## Amuc_0391, Peptidase M23, Akkermansia muciniphila [B2UNB8]

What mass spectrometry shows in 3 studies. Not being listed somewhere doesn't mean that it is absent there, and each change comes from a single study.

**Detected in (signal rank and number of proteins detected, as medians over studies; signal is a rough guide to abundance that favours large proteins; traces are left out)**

* cultured cells  #650 of 1100 (2 studies, 470 to 820)

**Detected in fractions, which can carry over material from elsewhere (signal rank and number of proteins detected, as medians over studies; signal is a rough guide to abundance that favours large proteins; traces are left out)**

* cultured cells, extracellular vesicles  #360 of 1200 (1 study)

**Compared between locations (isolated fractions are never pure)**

* extracellular vesicles vs EV-free supernatant — secreted fractions of Akkermansia muciniphila culture medium — 3.2× higher (n=3)